**CELE_ZK6.11 (CUB_2 domain-containing protein), Caenorhabditis elegans**

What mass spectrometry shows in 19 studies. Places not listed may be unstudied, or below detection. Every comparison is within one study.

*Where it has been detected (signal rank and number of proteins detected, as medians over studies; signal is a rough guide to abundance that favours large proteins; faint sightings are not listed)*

- intestine; no. 85 of 2100 (1 study)
- young adult; no. 500 of 4900 (3 studies, 460 to 1300)
- adult worm; no. 440 of 2100 (1 study)
- whole animal; no. 670 of 4100 (2 studies, 430 to 910)
- L4 larva; no. 480 of 1700 (1 study)
- whole body; no. 910 of 5100 (3 studies, 830 to 1200)
- whole organism; no. 1000 of 3800 (5 studies, 390 to 1500)
- larva; no. 1400 of 3300 (1 study)

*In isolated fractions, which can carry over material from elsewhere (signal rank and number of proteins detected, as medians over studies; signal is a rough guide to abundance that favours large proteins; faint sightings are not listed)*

- whole animal, polysomes; no. 830 of 2900 (1 study)

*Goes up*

- UV-B (60 mJ/cm2, 6 h) vs mock treatment, in whole L1 larvae of Caenorhabditis elegans (wild type N2): 1.8x (n=5)
- L3 larvae (exiting dauer) vs dauer larvae, in whole daf-2(e1370) mutant Caenorhabditis elegans larvae: quantified only in L3 larva (n=3)
- day 6 vs day 0, wild type, in insoluble protein aggregates from Caenorhabditis elegans: 4.3x (n=3)

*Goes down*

- adult day 10 vs adult day 1, in single whole adult Caenorhabditis elegans worms: 6.9x (n=10)
- adult day 5 vs adult day 1, in single whole adult Caenorhabditis elegans worms: 2.7x (n=11)
- adult day 10 vs adult day 5, in single whole adult Caenorhabditis elegans worms: 2.6x (n=10)
- ufd-3 mutant vs wild type, in whole Caenorhabditis elegans worms: 1.6x (n=3)
- cisplatin (300 ug/ml, 6 h) vs untreated, in sek-1 mutants, in 1-day-old adult Caenorhabditis elegans sek-1 mutant worms: 1.3x (n=4)

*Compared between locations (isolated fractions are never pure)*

- gonad vs intestine, single-worm tissue, in Caenorhabditis elegans: 530x lower (n=6)
- gonad vs intestine, in Caenorhabditis elegans: quantified only in intestine (n=3)